**Arabidopsis thaliana Nuclear pore complex protein NUP1 (NUP1)**

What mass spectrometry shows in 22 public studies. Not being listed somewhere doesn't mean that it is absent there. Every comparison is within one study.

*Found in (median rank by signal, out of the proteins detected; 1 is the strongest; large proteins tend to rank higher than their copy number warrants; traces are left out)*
- cultured cells | #1600 of 3500 (3 studies, 1500 to 2200)
- cell suspension culture | #2100 of 4800 (1 study)
- root | #2700 of 7600 (3 studies, 2300 to 4200)
- whole plant | #2500 of 5600 (4 studies, 1800 to 2900)
- seed | #3000 of 7800 (1 study)
- mature pollen | #2200 of 3700 (1 study)
- seedling | #2600 of 5000 (8 studies, middle half 2300 to 3300)

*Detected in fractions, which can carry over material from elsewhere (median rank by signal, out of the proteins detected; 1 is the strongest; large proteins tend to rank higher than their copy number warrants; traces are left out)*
- leaf nuclei, nuclear extract | #150 of 1600 (1 study)

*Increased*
- roots of 11-day-old Arabidopsis thaliana seedlings | 10 mM KNO3 vs 1 mM KNO3, in anac mutant | 1.5x (n=3)
- whole seedlings of Arabidopsis thaliana Col-0 grown 3 days in the dark | 96 h white light vs 0 h (etiolated) | 1.7x (n=3)
- Arabidopsis thaliana Col-0 plants | nitrogen starvation vs control with nitrogen | 1.7x (n=4)
- Arabidopsis thaliana plants | nitrogen starvation vs control with nitrogen, in atg5 knockout | quantified only in atg5 N starvation (n=4)